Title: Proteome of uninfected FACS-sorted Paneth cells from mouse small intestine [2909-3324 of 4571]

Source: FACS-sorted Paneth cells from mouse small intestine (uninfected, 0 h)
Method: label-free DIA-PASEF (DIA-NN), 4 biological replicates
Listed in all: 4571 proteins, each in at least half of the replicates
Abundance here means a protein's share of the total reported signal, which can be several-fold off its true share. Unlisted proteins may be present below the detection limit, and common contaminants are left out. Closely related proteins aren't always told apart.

2909. Brix1: 23 ppm
2910. Prpf38b: 23 ppm
2911. Tmt1b: 23 ppm
2912. Rnf170: 23 ppm
2913. Nbeal2: 23 ppm
2914. Oard1: 23 ppm
2915. Alkbh5: 23 ppm
2916. Rock2: 23 ppm
2917. Fxr2: 23 ppm
2918. Clip2: 23 ppm
2919. Fnta: 23 ppm
2920. Hspa14: 23 ppm
2921. Nup54: 23 ppm
2922. Junb: 23 ppm
2923. Oxa1l: 23 ppm
2924. Edem3: 23 ppm
2925. Cpsf3: 23 ppm
2926. Cfb: 23 ppm
2927. Elp4: 23 ppm
2928. Gabarapl2: 23 ppm
2929. Rela: 23 ppm
2930. Pwp1: 23 ppm
2931. Fam234a: 23 ppm
2932. Pithd1: 23 ppm
2933. Arg2: 23 ppm
2934. Epb41l5: 23 ppm
2935. Add1: 23 ppm
2936. Exosc3: 23 ppm
2937. Rsl24d1: 23 ppm
2938. Pnkp: 23 ppm
2939. Zc3h11a: 23 ppm
2940. Hexim1: 23 ppm
2941. Map1s: 23 ppm
2942. Cd2bp2: 23 ppm
2943. Aldh4a1: 23 ppm
2944. Flii: 23 ppm
2945. Pcsk1: 23 ppm
2946. Ascc2: 23 ppm
2947. Ptk2b: 23 ppm
2948. Atxn10: 23 ppm
2949. Tmub1: 23 ppm
2950. Bcar1: 23 ppm
2951. Plxnb2: 23 ppm
2952. Ndufaf3: 23 ppm
2953. Gnaq: 23 ppm
2954. Mix23: 23 ppm
2955. Ythdc1: 23 ppm
2956. Smc2: 22 ppm
2957. Paip2b: 22 ppm
2958. Gnl2: 22 ppm
2959. Tox4: 22 ppm
2960. Fmo5: 22 ppm
2961. Tor1aip1: 22 ppm
2962. Atp6v0d1: 22 ppm
2963. Bcl7b: 22 ppm
2964. St3gal4: 22 ppm
2965. Camk2b: 22 ppm
2966. Uap1l1: 22 ppm
2967. Nfu1: 22 ppm
2968. Pml: 22 ppm
2969. Gba1: 22 ppm
2970. Qrich1: 22 ppm
2971. Nipsnap3b: 22 ppm
2972. Cox7a2l: 22 ppm
2973. Dmd: 22 ppm
2974. Fnbp1l: 22 ppm
2975. Anapc1: 22 ppm
2976. Mapk14: 22 ppm
2977. Coq9: 22 ppm
2978. Ormdl3: 22 ppm
2979. Znf638: 22 ppm
2980. Mfn1: 22 ppm
2981. Dnajc5: 22 ppm
2982. Gga1: 22 ppm
2983. Dcaf8: 22 ppm
2984. Dut: 22 ppm
2985. Mrpl24: 22 ppm
2986. Lig3: 22 ppm
2987. Tifa: 22 ppm
2988. Coa6: 22 ppm
2989. Cc2d1b: 22 ppm
2990. Cfap20: 22 ppm
2991. Rbm7: 22 ppm
2992. Dgat1: 22 ppm
2993. Mios: 22 ppm
2994. Fcf1: 22 ppm
2995. Sap30bp: 22 ppm
2996. Trappc13: 22 ppm
2997. Prkrip1: 22 ppm
2998. Pgap1: 22 ppm
2999. Dcaf7: 22 ppm
3000. Uqcc2: 22 ppm
3001. Nck2: 22 ppm
3002. Rp2: 22 ppm
3003. Ftsj3: 22 ppm
3004. Nvl: 22 ppm
3005. Rars2: 22 ppm
3006. Slc30a6: 22 ppm
3007. Tcaf2: 22 ppm
3008. Eif4g3: 22 ppm
3009. Dap3: 22 ppm
3010. Tmf1: 22 ppm
3011. Pex1: 22 ppm
3012. Ethe1: 22 ppm
3013. Bcap29: 22 ppm
3014. Tmlhe: 22 ppm
3015. Alad: 22 ppm
3016. Mrps22: 22 ppm
3017. Sp1: 22 ppm
3018. Cdk5: 21 ppm
3019. Lig1: 21 ppm
3020. Aurkaip1: 21 ppm
3021. Usp16: 21 ppm
3022. Slc35c1: 21 ppm
3023. Vps50: 21 ppm
3024. Iqsec1: 21 ppm
3025. Avil: 21 ppm
3026. Polr1c: 21 ppm
3027. Bckdha: 21 ppm
3028. Fmo4: 21 ppm
3029. Hnf4a: 21 ppm
3030. Atxn3: 21 ppm
3031. Ubr2: 21 ppm
3032. Reps1: 21 ppm
3033. Iscu: 21 ppm
3034. Mrps33: 21 ppm
3035. Tsc2: 21 ppm
3036. Fut4: 21 ppm
3037. Baiap2l2: 21 ppm
3038. Surf1: 21 ppm
3039. Ints9: 21 ppm
3040. Trmt2a: 21 ppm
3041. Nkiras2: 21 ppm
3042. Polr2l: 21 ppm
3043. Stam: 21 ppm
3044. Bag5: 21 ppm
3045. Kdm1a: 21 ppm
3046. Rbm4: 21 ppm
3047. Parn: 21 ppm
3048. Asf1a: 21 ppm
3049. Mrpl37: 21 ppm
3050. Ctu2: 21 ppm
3051. Cdk4: 21 ppm
3052. Sh2d4a: 21 ppm
3053. Entpd5: 21 ppm
3054. Armc1: 21 ppm
3055. Pbxip1: 21 ppm
3056. Arhgef1: 21 ppm
3057. Hsdl1: 21 ppm
3058. Ptgr3: 21 ppm
3059. Ears2: 21 ppm
3060. Ccdc86: 21 ppm
3061. Adpgk: 21 ppm
3062. Faah: 21 ppm
3063. Mrpl15: 21 ppm
3064. Rpa1: 21 ppm
3065. Nfyc: 21 ppm
3066. Map4: 21 ppm
3067. Mrpl38: 21 ppm
3068. Thoc5: 21 ppm
3069. Ints7: 21 ppm
3070. Cdhr2: 21 ppm
3071. Vamp7: 21 ppm
3072. Ppp1r8: 21 ppm
3073. Arhgef7: 21 ppm
3074. Sytl2: 21 ppm
3075. Lamb1: 21 ppm
3076. Erbin: 21 ppm
3077. Lage3: 21 ppm
3078. Ptcd3: 21 ppm
3079. Ibtk: 21 ppm
3080. Wdr12: 21 ppm
3081. Keap1: 21 ppm
3082. Ubr5: 21 ppm
3083. Acox1: 21 ppm
3084. Stx8: 21 ppm
3085. Ciao2a: 21 ppm
3086. Cwc27: 21 ppm
3087. Gfm1: 20 ppm
3088. Ces2a: 20 ppm
3089. Nup188: 20 ppm
3090. Uqcrh: 20 ppm
3091. Oga: 20 ppm
3092. Ttc1: 20 ppm
3093. Vill: 20 ppm
3094. Rraga: 20 ppm
3095. Rnf213: 20 ppm
3096. Anxa6: 20 ppm
3097. Eif2d: 20 ppm
3098. Fam120c: 20 ppm
3099. Vdac3: 20 ppm
3100. Wipf2: 20 ppm
3101. Wdr5: 20 ppm
3102. Galnt1: 20 ppm
3103. Tsnax: 20 ppm
3104. Aqp1: 20 ppm
3105. Cwh43: 20 ppm
3106. Ube4b: 20 ppm
3107. Dock1: 20 ppm
3108. Lrrfip1: 20 ppm
3109. Sympk: 20 ppm
3110. Slc26a2: 20 ppm
3111. Gucy2c: 20 ppm
3112. Scyl3: 20 ppm
3113. Smpd4: 20 ppm
3114. Capn5: 20 ppm
3115. Gbe1: 20 ppm
3116. Ndrg3: 20 ppm
3117. Vrk1: 20 ppm
3118. Tns3: 20 ppm
3119. Serhl: 20 ppm
3120. Snx4: 20 ppm
3121. Amacr: 20 ppm
3122. Nif3l1: 20 ppm
3123. Rab9a: 20 ppm
3124. Fdx1: 20 ppm
3125. Slc30a7: 20 ppm
3126. Znf706: 20 ppm
3127. Wdr11: 20 ppm
3128. Nelfb: 20 ppm
3129. Svil: 20 ppm
3130. Xab2: 20 ppm
3131. Chp1: 20 ppm
3132. Exoc4: 20 ppm
3133. Nisch: 20 ppm
3134. Shroom2: 20 ppm
3135. Itch: 20 ppm
3136. Efr3a: 20 ppm
3137. Elovl7: 20 ppm
3138. Inppl1: 20 ppm
3139. Psme4: 20 ppm
3140. Dip2b: 20 ppm
3141. Ptpn2: 20 ppm
3142. Smpd2: 20 ppm
3143. Yap1: 20 ppm
3144. Acot8: 20 ppm
3145. Pdcd11: 20 ppm
3146. Sigirr: 20 ppm
3147. Sec22a: 20 ppm
3148. Znf330: 20 ppm
3149. Eps15l1: 20 ppm
3150. Smyd5: 20 ppm
3151. Pus7: 20 ppm
3152. Znf326: 20 ppm
3153. Zpr1: 20 ppm
3154. Tjp3: 20 ppm
3155. Dcaf5: 20 ppm
3156. Tbck: 20 ppm
3157. Ylpm1: 20 ppm
3158. Dnaja4: 20 ppm
3159. Tap2: 20 ppm
3160. Strbp: 20 ppm
3161. Ccdc134: 20 ppm
3162. Cib1: 20 ppm
3163. Fxyd3: 20 ppm
3164. Exoc2: 20 ppm
3165. Focad: 20 ppm
3166. Akt1: 20 ppm
3167. Vps53: 20 ppm
3168. Trir: 20 ppm
3169. Vps13b: 20 ppm
3170. Utp18: 20 ppm
3171. Gnl1: 20 ppm
3172. Abcb10: 20 ppm
3173. Sphk2: 20 ppm
3174. Numb: 20 ppm
3175. Map2k4: 20 ppm
3176. Nop14: 20 ppm
3177. Ovca2: 20 ppm
3178. Tars2: 20 ppm
3179. Rnase1: 20 ppm
3180. Wapl: 20 ppm
3181. Mrpl43: 19 ppm
3182. Wtap: 19 ppm
3183. Atp6ap2: 19 ppm
3184. Eps8l3: 19 ppm
3185. Uckl1: 19 ppm
3186. Mfsd6: 19 ppm
3187. Cnpy4: 19 ppm
3188. Gatad2b: 19 ppm
3189. Mrps24: 19 ppm
3190. Micu2: 19 ppm
3191. Mrpl23: 19 ppm
3192. Slc27a1: 19 ppm
3193. Acaca: 19 ppm
3194. Hectd3: 19 ppm
3195. Myadm: 19 ppm
3196. Trpm4: 19 ppm
3197. Rtf1: 19 ppm
3198. Phactr4: 19 ppm
3199. Yy1: 19 ppm
3200. Pbrm1: 19 ppm
3201. Wdr37: 19 ppm
3202. A1cf: 19 ppm
3203. Dpagt1: 19 ppm
3204. Acot1: 19 ppm
3205. Msto1: 19 ppm
3206. Arid1a: 19 ppm
3207. Agpat4: 19 ppm
3208. Rbm15: 19 ppm
3209. Mlst8: 19 ppm
3210. Rbm27: 19 ppm
3211. Tcf7l2: 19 ppm
3212. Lamtor1: 19 ppm
3213. Sil1: 19 ppm
3214. Mrpl58: 19 ppm
3215. Rragc: 19 ppm
3216. Parp12: 19 ppm
3217. Abhd12: 19 ppm
3218. Crnkl1: 19 ppm
3219. Paox: 19 ppm
3220. Scaf4: 19 ppm
3221. Tsfm: 19 ppm
3222. Pggt1b: 19 ppm
3223. Ngdn: 19 ppm
3224. Tom1l1: 19 ppm
3225. Ate1: 19 ppm
3226. Ergic2: 19 ppm
3227. Papola: 19 ppm
3228. Acad11: 19 ppm
3229. Dpp9: 19 ppm
3230. Eif2ak3: 19 ppm
3231. Sntb2: 19 ppm
3232. Shc1: 19 ppm
3233. Rhot1: 19 ppm
3234. Ric8a: 19 ppm
3235. Mlycd: 19 ppm
3236. Pdcd2: 19 ppm
3237. Mms19: 19 ppm
3238. Rpp25l: 19 ppm
3239. Tom1: 19 ppm
3240. Pdk3: 19 ppm
3241. Mta3: 19 ppm
3242. Irf2bp1: 19 ppm
3243. Cstf3: 19 ppm
3244. Ppp1r10: 19 ppm
3245. Tmem30b: 19 ppm
3246. Unc93b1: 19 ppm
3247. Abcb1a: 19 ppm
3248. Reg3b: 19 ppm
3249. Cdk2: 19 ppm
3250. Alg6: 19 ppm
3251. C2cd4c: 19 ppm
3252. Mrpl53: 19 ppm
3253. Git1: 19 ppm
3254. Chmp1b1: 19 ppm
3255. Exoc8: 19 ppm
3256. Adar: 19 ppm
3257. Nmt2: 19 ppm
3258. Ccdc12: 19 ppm
3259. Rbm33: 19 ppm
3260. Gadd45gip1: 19 ppm
3261. Mrps7: 18 ppm
3262. Rab22a: 18 ppm
3263. Capn9: 18 ppm
3264. Mov10: 18 ppm
3265. Nt5c2: 18 ppm
3266. Vps35l: 18 ppm
3267. Pkp1: 18 ppm
3268. Acsl6: 18 ppm
3269. Uevld: 18 ppm
3270. Otud6b: 18 ppm
3271. Adnp: 18 ppm
3272. Riox2: 18 ppm
3273. Eps15: 18 ppm
3274. Akap1: 18 ppm
3275. Wnk2: 18 ppm
3276. Trafd1: 18 ppm
3277. Pgam5: 18 ppm
3278. Rhot2: 18 ppm
3279. Rabep2: 18 ppm
3280. Cpq: 18 ppm
3281. Pigs: 18 ppm
3282. Yars2: 18 ppm
3283. Cldn4: 18 ppm
3284. Wdr48: 18 ppm
3285. Arhgef5: 18 ppm
3286. Colgalt1: 18 ppm
3287. Pex14: 18 ppm
3288. Dach1: 18 ppm
3289. Ppp2r1b: 18 ppm
3290. Ddx27: 18 ppm
3291. Grwd1: 18 ppm
3292. Alg1: 18 ppm
3293. Coq6: 18 ppm
3294. Elac2: 18 ppm
3295. Magi1: 18 ppm
3296. Mrpl21: 18 ppm
3297. Itfg1: 18 ppm
3298. Tmbim6: 18 ppm
3299. Trappc4: 18 ppm
3300. Tbc1d13: 18 ppm
3301. Scg2: 18 ppm
3302. Vps28: 18 ppm
3303. Utp11: 18 ppm
3304. Sugp1: 18 ppm
3305. Nelfa: 18 ppm
3306. Mink1: 18 ppm
3307. Wdr3: 18 ppm
3308. Ptgfrn: 18 ppm
3309. Clpx: 18 ppm
3310. Ube4a: 18 ppm
3311. Mrps21: 18 ppm
3312. Dhrs3: 18 ppm
3313. Wdr46: 18 ppm
3314. Cep170b: 18 ppm
3315. Lmbrd2: 18 ppm
3316. Slc37a1: 18 ppm
3317. Clasp1: 18 ppm
3318. Iba57: 18 ppm
3319. Ccz1: 18 ppm
3320. Galnt10: 18 ppm
3321. Ephx2: 18 ppm
3322. L2hgdh: 18 ppm
3323. Vipas39: 18 ppm
3324. Scpep1: 18 ppm